TG 57:5

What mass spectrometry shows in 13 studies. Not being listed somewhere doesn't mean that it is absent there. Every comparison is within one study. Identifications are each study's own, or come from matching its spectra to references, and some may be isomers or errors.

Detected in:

liver (Mus musculus); 4 studies
blood plasma (Homo sapiens); 1 study
blood serum (Homo sapiens); 1 study
liver (Homo sapiens); 1 study
Hep3B cells (Homo sapiens); 1 study
epididymal adipose tissue (Mus musculus); 1 study
skeletal muscle (Mus musculus); 1 study
kidney (Mus musculus); 1 study
inguinal adipose tissue (Mus musculus); 1 study
perigonadal adipose tissue (Mus musculus); 1 study
blood plasma (Rattus norvegicus); 1 study
supraspinatus muscle (Rattus norvegicus); 1 study
blood serum (Rattus norvegicus); 1 study

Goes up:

6 months vs baseline on the Ornish diet — plasma of obese postmenopausal breast cancer survivors on the Ornish diet weight-loss program — 1.9-fold (n=10)
oleic acid (24 h) vs basal medium, in wild-type PNPLA3 cells — human Hep3B cells expressing wild-type PNPLA3 — 2.3-fold (n=12)